**ndrg4 – NDRG family member 4, Danio rerio [A6XCT1]**

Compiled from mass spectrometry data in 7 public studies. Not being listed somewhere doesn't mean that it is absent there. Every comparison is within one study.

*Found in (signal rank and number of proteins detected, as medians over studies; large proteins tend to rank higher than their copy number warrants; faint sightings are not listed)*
• ventricle [no. 220 of 5000 (1 study)]
• atrium [no. 320 of 5300 (1 study)]
• heart atrium [no. 150 of 830 (1 study)]
• eye [no. 540 of 2700 (1 study)]
• heart [no. 360 of 1200 (1 study)]
• heart ventricle [no. 240 of 440 (1 study)]
• telencephalon [no. 350 of 700 (1 study)]
• tectum and habenula [no. 370 of 720 (1 study)]
• larval trunk [no. 1500 of 5700 (1 study)]